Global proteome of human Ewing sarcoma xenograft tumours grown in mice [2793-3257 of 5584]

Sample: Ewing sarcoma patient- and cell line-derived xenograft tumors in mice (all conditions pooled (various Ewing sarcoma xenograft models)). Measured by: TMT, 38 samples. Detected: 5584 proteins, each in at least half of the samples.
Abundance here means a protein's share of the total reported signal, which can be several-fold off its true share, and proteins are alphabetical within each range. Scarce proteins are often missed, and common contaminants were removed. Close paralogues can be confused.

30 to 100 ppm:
Gene name	Protein name
ABCB6	ATP-binding cassette sub-family B member 6
ABCB7	Iron-sulfur clusters transporter ABCB7, mitochondrial
ABRAXAS2	BRISC complex subunit Abraxas 2
ACBD6	Acyl-CoA-binding domain-containing protein 6
ACSL4	Long-chain-fatty-acid--CoA ligase 4
ACTR1B	Beta-centractin
AKAP13	A-kinase anchor protein 13
AKAP17A	A-kinase anchor protein 17A
ALDH1L2	Mitochondrial 10-formyltetrahydrofolate dehydrogenase
ANAPC5	Anaphase-promoting complex subunit 5
ANKRD28	Serine/threonine-protein phosphatase 6 regulatory ankyrin repeat subunit A
ANPEP	Aminopeptidase N
AP1S1	AP-1 complex subunit sigma-1A
AP2S1	AP-2 complex subunit sigma
APOO	MICOS complex subunit MIC26
ARFGAP1	ADP-ribosylation factor GTPase-activating protein 1
ARFGAP3	ADP-ribosylation factor GTPase-activating protein 3
ARHGEF7	Rho guanine nucleotide exchange factor 7
ARIH2	E3 ubiquitin-protein ligase ARIH2
ARL8A	ADP-ribosylation factor-like protein 8A
ARMC6	Armadillo repeat-containing protein 6
ARMC8	Armadillo repeat-containing protein 8
ARPC1B	Actin-related protein 2/3 complex subunit 1B
ARPP19	cAMP-regulated phosphoprotein 19
ASPSCR1	Tether containing UBX domain for GLUT4
ATE1	Arginyl-tRNA--protein transferase 1
ATF7	Cyclic AMP-dependent transcription factor ATF-7
ATG7	Ubiquitin-like modifier-activating enzyme ATG7
ATP2C1	Calcium-transporting ATPase type 2C member 1
ATP5F1E	ATP synthase F(1) complex subunit epsilon, mitochondrial
ATP5MJ	ATP synthase F(0) complex subunit j, mitochondrial
ATP6AP2	Renin receptor
ATP6V0D1	V-type proton ATPase subunit d 1
B2M	Beta-2-microglobulin
BABAM1	BRISC and BRCA1-A complex member 1
BAG3	BAG family molecular chaperone regulator 3
BAG4	BAG family molecular chaperone regulator 4
BCKDHA	2-oxoisovalerate dehydrogenase subunit alpha, mitochondrial
BCKDHB	2-oxoisovalerate dehydrogenase subunit beta, mitochondrial
BDH1	D-beta-hydroxybutyrate dehydrogenase, mitochondrial
BIN1	Myc box-dependent-interacting protein 1
BRD2	Bromodomain-containing protein 2
BRD7	Bromodomain-containing protein 7
BRK1	Protein BRICK1
CA3	Carbonic anhydrase 3
CAMK1	Calcium/calmodulin-dependent protein kinase type 1
CAMK2G	Calcium/calmodulin-dependent protein kinase type II subunit gamma
CASP7	Caspase-7
CASP8	Caspase-8
CBR4	3-oxoacyl-[acyl-carrier-protein] reductase
CBX8	Chromobox protein homolog 8
CC2D1A	Coiled-coil and C2 domain-containing protein 1A
CCDC43	Coiled-coil domain-containing protein 43
CCDC51	Mitochondrial potassium channel
CD109	CD109 antigen
CD47	Leukocyte surface antigen CD47
CDK13	Cyclin-dependent kinase 13
CDK2AP1	Cyclin-dependent kinase 2-associated protein 1
CENPV	Centromere protein V
CERT1	Ceramide transfer protein
CHCHD4	Mitochondrial intermembrane space import and assembly protein 40
CHD1	Chromodomain-helicase-DNA-binding protein 1
CHP1	Calcineurin B homologous protein 1
CHTOP	Chromatin target of PRMT1 protein
CIAO1	Probable cytosolic iron-sulfur protein assembly protein CIAO1
CIAO2B	Cytosolic iron-sulfur assembly component 2B
CIT	Citron Rho-interacting kinase
CLPB	Mitochondrial disaggregase
CLPTM1L	Lipid scramblase CLPTM1L
CMSS1	Protein CMSS1
CNOT3	CCR4-NOT transcription complex subunit 3
CNOT7	CCR4-NOT transcription complex subunit 7
CNPY3	Protein canopy homolog 3
COA6	Cytochrome c oxidase assembly factor 6 homolog
COG1	Conserved oligomeric Golgi complex subunit 1
COIL	Coilin
COL4A1	Collagen alpha-1(IV) chain
COL4A2	Collagen alpha-2(IV) chain
COL6A2	Collagen alpha-2(VI) chain
COMMD4	COMM domain-containing protein 4
COMMD9	COMM domain-containing protein 9
COQ3	Ubiquinone biosynthesis O-methyltransferase, mitochondrial
CPS1	Carbamoyl-phosphate synthase [ammonia], mitochondrial
CREBBP	CREB-binding protein
CRLF3	Cytokine receptor-like factor 3
CRTAP	Cartilage-associated protein
CSNK1A1	Casein kinase I isoform alpha
CTDP1	RNA polymerase II subunit A C-terminal domain phosphatase
CTSA	Lysosomal protective protein
CTSC	Dipeptidyl peptidase 1
CUSTOS	Protein CUSTOS
CUX1	Homeobox protein cut-like 1
CWC27	Spliceosome-associated protein CWC27 homolog
CWF19L1	CWF19-like protein 1
CYB5A	Cytochrome b5
CYP7B1	Cytochrome P450 7B1
DAXX	Death domain-associated protein 6
DCAKD	Dephospho-CoA kinase domain-containing protein
DCC	Netrin receptor DCC
DCTN6	Dynactin subunit 6
DCXR	L-xylulose reductase
DDR2	Discoidin domain-containing receptor 2
DDX49	Probable ATP-dependent RNA helicase DDX49
DDX55	ATP-dependent RNA helicase DDX55
DERL1	Derlin-1
DHCR24	Delta(24)-sterol reductase
DHRS7	Dehydrogenase/reductase SDR family member 7
DHTKD1	2-oxoadipate dehydrogenase complex component E1
DLG2	Disks large homolog 2
DPP9	Dipeptidyl peptidase 9
DPY19L1	Protein C-mannosyl-transferase DPY19L1
DPYSL5	Dihydropyrimidinase-related protein 5
DYNLRB1	Dynein light chain roadblock-type 1
ECHDC3	Enoyl-CoA hydratase domain-containing protein 3, mitochondrial
EEF1A2	Elongation factor 1-alpha 2
EHHADH	Peroxisomal bifunctional enzyme
EHMT1	Histone-lysine N-methyltransferase EHMT1
EIF4E2	Eukaryotic translation initiation factor 4E type 2
ELOA	Elongin-A
EMC4	ER membrane protein complex subunit 4
ENPEP	Glutamyl aminopeptidase
EPB41L5	Band 4.1-like protein 5
EPN1	Epsin-1
ERBIN	Erbin
ERCC2	General transcription and DNA repair factor IIH helicase subunit XPD
ETHE1	Persulfide dioxygenase ETHE1, mitochondrial
EXOC8	Exocyst complex component 8
EXOSC6	Exosome complex component MTR3
EZH2	Histone-lysine N-methyltransferase EZH2
FAH	Fumarylacetoacetase
FAHD1	Oxaloacetate tautomerase FAHD1, mitochondrial
FAM98A	Protein FAM98A
FBXO7	F-box only protein 7
FGA	Fibrinogen alpha chain
FN3K	Fructosamine-3-kinase
FN3KRP	Ketosamine-3-kinase
FNBP1L	Formin-binding protein 1-like
FRYL	Protein furry homolog-like
FUCA1	Tissue alpha-L-fucosidase
FYCO1	FYVE and coiled-coil domain-containing protein 1
GALE	UDP-glucose 4-epimerase
GATB	Glutamyl-tRNA(Gln) amidotransferase subunit B, mitochondrial
GBP1	Guanylate-binding protein 1
GCA	Grancalcin
GHITM	Growth hormone-inducible transmembrane protein
GID8	Glucose-induced degradation protein 8 homolog
GLCE	D-glucuronyl C5-epimerase
GMDS	GDP-mannose 4,6 dehydratase
GMEB2	Glucocorticoid modulatory element-binding protein 2
GNE	Bifunctional UDP-N-acetylglucosamine 2-epimerase/N-acetylmannosamine kinase
GPATCH4	G patch domain-containing protein 4
GPC4	Glypican-4
GPHN	Gephyrin
GPR89B	Golgi pH regulator B
GPX3	Glutathione peroxidase 3
GRK5	G protein-coupled receptor kinase 5
GSPT2	Eukaryotic peptide chain release factor GTP-binding subunit ERF3B
GSTCD	Glutathione S-transferase C-terminal domain-containing protein
GTPBP10	GTP-binding protein 10
GYG1	Glycogenin-1
GYG2	Glycogenin-2
H6PD	GDH/6PGL endoplasmic bifunctional protein
HCCS	Holocytochrome c-type synthase
HCLS1	Hematopoietic lineage cell-specific protein
HDGFL3	Hepatoma-derived growth factor-related protein 3
HDHD2	Haloacid dehalogenase-like hydrolase domain-containing protein 2
HECTD3	E3 ubiquitin-protein ligase HECTD3
HIKESHI	Protein Hikeshi
HMGA2	High mobility group protein HMGI-C
HPF1	Histone PARylation factor 1
HSD17B8	(3R)-3-hydroxyacyl-CoA dehydrogenase
HSPA13	Heat shock 70 kDa protein 13
HYPK	Huntingtin-interacting protein K
IGBP1	Immunoglobulin-binding protein 1
IKBIP	Inhibitor of nuclear factor kappa-B kinase-interacting protein
IKBKB	Inhibitor of nuclear factor kappa-B kinase subunit beta
INTS10	Integrator complex subunit 10
INTS13	Integrator complex subunit 13
INTS6	Integrator complex subunit 6
IRGQ	Immunity-related GTPase family Q protein
ISG15	Ubiquitin-like protein ISG15
ITGA5	Integrin alpha-5
ITM2A	Integral membrane protein 2A
ITSN1	Intersectin-1
KANK2	KN motif and ankyrin repeat domain-containing protein 2
KATNAL1	Katanin p60 ATPase-containing subunit A-like 1
KDM5C	Lysine-specific demethylase 5C
KIF21A	Kinesin-like protein KIF21A
KIF3A	Kinesin-like protein KIF3A
KIFC1	Kinesin-like protein KIFC1
L2HGDH	L-2-hydroxyglutarate dehydrogenase, mitochondrial
LEMD3	Inner nuclear membrane protein Man1
LEO1	RNA polymerase-associated protein LEO1
LGALS3	Galectin-3
LGALS8	Galectin-8
LIN7A	Protein lin-7 homolog A
LLGL1	Lethal(2) giant larvae protein homolog 1
LMCD1	LIM and cysteine-rich domains protein 1
LNPEP	Leucyl-cystinyl aminopeptidase
LPP	Lipoma-preferred partner
LRPAP1	Alpha-2-macroglobulin receptor-associated protein
LRSAM1	E3 ubiquitin-protein ligase LRSAM1
LRWD1	Leucine-rich repeat and WD repeat-containing protein 1
LSM2	U6 snRNA-associated Sm-like protein LSm2
MAK16	Protein MAK16 homolog
MAP2K1	Dual specificity mitogen-activated protein kinase kinase 1
MARCHF5	E3 ubiquitin-protein ligase MARCHF5
MCU	Calcium uniporter protein, mitochondrial
MED4	Mediator of RNA polymerase II transcription subunit 4
MEIS1	Homeobox protein Meis1
METTL3	N(6)-adenosine-methyltransferase catalytic subunit METTL3
MGST3	Glutathione S-transferase 3, mitochondrial
MICOS13	MICOS complex subunit MIC13
MIPEP	Mitochondrial intermediate peptidase
MOB4	MOB-like protein phocein
MPRIP	Myosin phosphatase Rho-interacting protein
MRPL10	Large ribosomal subunit protein uL10m
MRPL14	Large ribosomal subunit protein uL14m
MRPL20	Large ribosomal subunit protein bL20m
MRPL3	Large ribosomal subunit protein uL3m
MRPL4	Large ribosomal subunit protein uL4m
MRPL40	Large ribosomal subunit protein mL40
MRPS11	Small ribosomal subunit protein uS11m
MRPS17	Small ribosomal subunit protein uS17m
MRPS30	Large ribosomal subunit protein mL65
MSH3	DNA mismatch repair protein Msh3
MSI1	RNA-binding protein Musashi homolog 1
MT1E	Metallothionein-1E
MTHFD2	Bifunctional methylenetetrahydrofolate dehydrogenase/cyclohydrolase, mitochondrial
MTMR6	Phosphatidylinositol-3,5-bisphosphate 3-phosphatase MTMR6
MVB12A	Multivesicular body subunit 12A
MVK	Mevalonate kinase
MX1	Interferon-induced GTP-binding protein Mx1
MYD88	Myeloid differentiation primary response protein MyD88
MYO18A	Unconventional myosin-XVIIIa
NAA16	N-alpha-acetyltransferase 16, NatA auxiliary subunit
NACC1	Nucleus accumbens-associated protein 1
NAGA	Alpha-N-acetylgalactosaminidase
NBN	Nibrin
NCAM2	Neural cell adhesion molecule 2
NCOR1	Nuclear receptor corepressor 1
NDUFA3	NADH dehydrogenase [ubiquinone] 1 alpha subcomplex subunit 3
NDUFA6	NADH dehydrogenase [ubiquinone] 1 alpha subcomplex subunit 6
NDUFB4	NADH dehydrogenase [ubiquinone] 1 beta subcomplex subunit 4
NDUFB6	NADH dehydrogenase [ubiquinone] 1 beta subcomplex subunit 6
NDUFS7	NADH dehydrogenase [ubiquinone] iron-sulfur protein 7, mitochondrial
NEDD1	Protein NEDD1
NEK9	Serine/threonine-protein kinase Nek9
NENF	Neudesin
NFIC	Nuclear factor 1 C-type
NFU1	NFU1 iron-sulfur cluster scaffold homolog, mitochondrial
NHERF1	Na(+)/H(+) exchange regulatory cofactor NHE-RF1
NIT1	Deaminated glutathione amidase
NMD3	60S ribosomal export protein NMD3
NOB1	RNA-binding protein NOB1
NOL10	Nucleolar protein 10
NQO1	NAD(P)H dehydrogenase [quinone] 1
NQO2	Ribosyldihydronicotinamide dehydrogenase [quinone]
NRBP1	Nuclear receptor-binding protein
NSD2	Histone-lysine N-methyltransferase NSD2
NSRP1	Nuclear speckle splicing regulatory protein 1
NTHL1	Endonuclease III-like protein 1
NUBP2	Cytosolic Fe-S cluster assembly factor NUBP2
NUDT2	Bis(5'-nucleosyl)-tetraphosphatase [asymmetrical]
NUDT4	Diphosphoinositol polyphosphate phosphohydrolase 2
OCIAD2	OCIA domain-containing protein 2
OCRL	Inositol polyphosphate 5-phosphatase OCRL
ORC2	Origin recognition complex subunit 2
PACSIN3	Protein kinase C and casein kinase substrate in neurons protein 3
PAK1	Serine/threonine-protein kinase PAK 1
PALLD	Palladin
PARD6B	Partitioning defective 6 homolog beta
PATL1	Protein PAT1 homolog 1
PCOLCE	Procollagen C-endopeptidase enhancer 1
PDE12	2',5'-phosphodiesterase 12
PDF	Peptide deformylase, mitochondrial
PDHX	Pyruvate dehydrogenase protein X component, mitochondrial
PDLIM7	PDZ and LIM domain protein 7
PDP1	[Pyruvate dehydrogenase [acetyl-transferring]]-phosphatase 1, mitochondrial
PELO	Protein pelota homolog
PEX14	Peroxisomal membrane protein PEX14
PEX5	Peroxisomal targeting signal 1 receptor
PFDN1	Prefoldin subunit 1
PFDN4	Prefoldin subunit 4
PGGT1B	Geranylgeranyl transferase type-1 subunit beta
PHF14	PHD finger protein 14
PHF20L1	PHD finger protein 20-like protein 1
PHKB	Phosphorylase b kinase regulatory subunit beta
PIGK	GPI-anchor transamidase
PIGT	GPI-anchor transamidase component PIGT
PIK3C3	Phosphatidylinositol 3-kinase catalytic subunit type 3
PIN4	Peptidyl-prolyl cis-trans isomerase NIMA-interacting 4
PIP4K2C	Phosphatidylinositol 5-phosphate 4-kinase type-2 gamma
PIP5K1A	Phosphatidylinositol 4-phosphate 5-kinase type-1 alpha
PIR	Pirin
PITHD1	PITH domain-containing protein 1
PKN1	Serine/threonine-protein kinase N1
POLA2	DNA polymerase alpha subunit B
POLE3	DNA polymerase epsilon subunit 3
POLR1G	DNA-directed RNA polymerase I subunit RPA34
POLR2H	DNA-directed RNA polymerases I, II, and III subunit RPABC3
POLR2L	DNA-directed RNA polymerases I, II, and III subunit RPABC5
PPCS	Phosphopantothenate--cysteine ligase
PPIG	Peptidyl-prolyl cis-trans isomerase G
PPIL3	Peptidyl-prolyl cis-trans isomerase-like 3
PPM1A	Protein phosphatase 1A
PPP1CB	Serine/threonine-protein phosphatase PP1-beta catalytic subunit
PPP2R5E	Serine/threonine-protein phosphatase 2A 56 kDa regulatory subunit epsilon isoform
PPP6R1	Serine/threonine-protein phosphatase 6 regulatory subunit 1
PREPL	Prolyl endopeptidase-like
PRKCI	Protein kinase C iota type
PRPF38A	Pre-mRNA-splicing factor 38A
PRPH	Peripherin
PRUNE1	Exopolyphosphatase PRUNE1
PSMF1	Proteasome inhibitor PI31 subunit
PSMG2	Proteasome assembly chaperone 2
PTRH2	Peptidyl-tRNA hydrolase 2, mitochondrial
PURA	Transcriptional activator protein Pur-alpha
PYCR2	Pyrroline-5-carboxylate reductase 2
QRICH1	Transcriptional regulator QRICH1
QTRT2	Queuine tRNA-ribosyltransferase accessory subunit 2
RAB13	Ras-related protein Rab-13
RAB23	Ras-related protein Rab-23
RAB5A	Ras-related protein Rab-5A
RAB9A	Ras-related protein Rab-9A
RABGGTB	Geranylgeranyl transferase type-2 subunit beta
RAF1	RAF proto-oncogene serine/threonine-protein kinase
RALGAPB	Ral GTPase-activating protein subunit beta
RAP1A	Ras-related protein Rap-1A
RARS2	Probable arginine--tRNA ligase, mitochondrial
RASAL3	RAS protein activator like-3
RBBP6	E3 ubiquitin-protein ligase RBBP6
RBM19	Probable RNA-binding protein 19
RBM42	RNA-binding protein 42
RBM6	RNA-binding protein 6
RBPJ	Recombining binding protein suppressor of hairless
RBX1	E3 ubiquitin-protein ligase RBX1
REEP6	Receptor expression-enhancing protein 6
REXO4	RNA exonuclease 4
RHEB	GTP-binding protein Rheb
RHOT1	Mitochondrial Rho GTPase 1
RIMOC1	RAB7A-interacting MON1-CCZ1 complex subunit 1
RINT1	RAD50-interacting protein 1
RIOX2	Ribosomal oxygenase 2
RNASEH2A	Ribonuclease H2 subunit A
RNF214	RING finger protein 214
RNGTT	mRNA-capping enzyme
RP2	Protein XRP2
RPAP1	RNA polymerase II-associated protein 1
RPS6KA1	Ribosomal protein S6 kinase alpha-1
RPS6KA3	Ribosomal protein S6 kinase alpha-3
RPS6KB1	Ribosomal protein S6 kinase beta-1
RRAS2	Ras-related protein R-Ras2
RRP7A	Ribosomal RNA-processing protein 7 homolog A
RTF2	Replication termination factor 2
S100A10	Protein S100-A10
SAAL1	Protein SAAL1
SCAF4	SR-related and CTD-associated factor 4
SCAF8	SR-related and CTD-associated factor 8
SCLY	Selenocysteine lyase
SCPEP1	Retinoid-inducible serine carboxypeptidase
SDF2L1	Stromal cell-derived factor 2-like protein 1
SDHC	Succinate dehydrogenase cytochrome b560 subunit, mitochondrial
SEC11A	Signal peptidase complex catalytic subunit SEC11A
SEC24D	Protein transport protein Sec24D
SERPINB9	Serpin B9
SERPINE2	Glia-derived nexin
SF3B5	Splicing factor 3B subunit 5
SFXN3	Sideroflexin-3
SH3BP1	SH3 domain-binding protein 1
SH3GLB2	Endophilin-B2
SHOC2	Leucine-rich repeat protein SHOC-2
SIRPA	Tyrosine-protein phosphatase non-receptor type substrate 1
SLC34A2	Sodium-dependent phosphate transport protein 2B
SLC35A4	SLC35A4 upstream open reading frame protein
SMNDC1	Survival of motor neuron-related-splicing factor 30
SMYD5	Protein-lysine N-trimethyltransferase SMYD5
SNAP23	Synaptosomal-associated protein 23
SNTB2	Beta-2-syntrophin
SOX6	Transcription factor SOX-6
SPAG5	Sperm-associated antigen 5
SPATS2	Spermatogenesis-associated serine-rich protein 2
SPCS3	Signal peptidase complex subunit 3
SPTB	Spectrin beta chain, erythrocytic
SREK1	Splicing regulatory glutamine/lysine-rich protein 1
SRSF4	Serine/arginine-rich splicing factor 4
STK26	Serine/threonine-protein kinase 26
STK39	STE20/SPS1-related proline-alanine-rich protein kinase
STRN3	Striatin-3
SUGP1	SURP and G-patch domain-containing protein 1
SVIL	Supervillin
SYAP1	Synapse-associated protein 1
SYNJ2BP	Synaptojanin-2-binding protein
TAB1	TGF-beta-activated kinase 1 and MAP3K7-binding protein 1
TACO1	Translational activator of cytochrome c oxidase 1
TAGLN	Transgelin
TBC1D5	TBC1 domain family member 5
TBCC	Tubulin-specific chaperone C
TBK1	Serine/threonine-protein kinase TBK1
TCF25	Ribosome quality control complex subunit TCF25
TDRD3	Tudor domain-containing protein 3
THADA	tRNA (32-2'-O)-methyltransferase regulator THADA
THBS1	Thrombospondin-1
THY1	Thy-1 membrane glycoprotein
TIGAR	Fructose-2,6-bisphosphatase TIGAR
TMCO1	Calcium load-activated calcium channel
TMED1	Transmembrane emp24 domain-containing protein 1
TMEM205	Transmembrane protein 205
TMEM245	Transmembrane protein 245
TMLHE	Trimethyllysine dioxygenase, mitochondrial
TNS1	Tensin-1
TOM1	Target of Myb1 membrane trafficking protein
TOMM5	Mitochondrial import receptor subunit TOM5 homolog
TOR1AIP2	Torsin-1A-interacting protein 2
TPRKB	EKC/KEOPS complex subunit TPRKB
TRABD	TraB domain-containing protein
TRIP11	Thyroid receptor-interacting protein 11
TSPYL5	Testis-specific Y-encoded-like protein 5
TST	Thiosulfate sulfurtransferase
TTC4	Tetratricopeptide repeat protein 4
TUBB2B	Tubulin beta-2B chain
TXNRD2	Thioredoxin reductase 2, mitochondrial
UBE2C	Ubiquitin-conjugating enzyme E2 C
UBE2G2	Ubiquitin-conjugating enzyme E2 G2
UBL4A	Ubiquitin-like protein 4A
UBQLN2	Ubiquilin-2
UCHL3	Ubiquitin carboxyl-terminal hydrolase isozyme L3
UFSP2	Ufm1-specific protease 2
UPF3B	Regulator of nonsense transcripts 3B
UQCC2	Ubiquinol-cytochrome c reductase complex assembly factor 2
UQCR10	Cytochrome b-c1 complex subunit 9
URB2	Unhealthy ribosome biogenesis protein 2 homolog
USE1	Vesicle transport protein USE1
USP34	Ubiquitin carboxyl-terminal hydrolase 34
UTP25	U3 small nucleolar RNA-associated protein 25 homolog
VAMP2	Vesicle-associated membrane protein 2
VCPIP1	Deubiquitinating protein VCPIP1
VIPAS39	Spermatogenesis-defective protein 39 homolog
VPS11	Vacuolar protein sorting-associated protein 11 homolog
VPS33B	Vacuolar protein sorting-associated protein 33B
VPS37B	Vacuolar protein sorting-associated protein 37B
VPS41	Vacuolar protein sorting-associated protein 41 homolog
VPS4A	Vacuolar protein sorting-associated protein 4A
VPS50	Syndetin
VPS53	Vacuolar protein sorting-associated protein 53 homolog
WAPL	Wings apart-like protein homolog
WASF1	Actin-binding protein WASF1
WDR26	WD repeat-containing protein 26
WDR44	WD repeat-containing protein 44
WDR46	WD repeat-containing protein 46
WDR74	WD repeat-containing protein 74
WDR82	WD repeat-containing protein 82
WIZ	Protein Wiz
WNK1	Serine/threonine-protein kinase WNK1
WRNIP1	ATPase WRNIP1
XRCC1	DNA repair protein XRCC1
XRN1	5'-3' exoribonuclease 1
YKT6	Synaptobrevin homolog YKT6
YTHDC2	3'-5' RNA helicase YTHDC2
YY1	Transcriptional repressor protein YY1
ZC3H13	Zinc finger CCCH domain-containing protein 13
ZC3H18	Zinc finger CCCH domain-containing protein 18
ZNF428	Zinc finger protein 428
ZNG1B	Zinc-regulated GTPase metalloprotein activator 1B
ZZEF1	Zinc finger ZZ-type and EF-hand domain-containing protein 1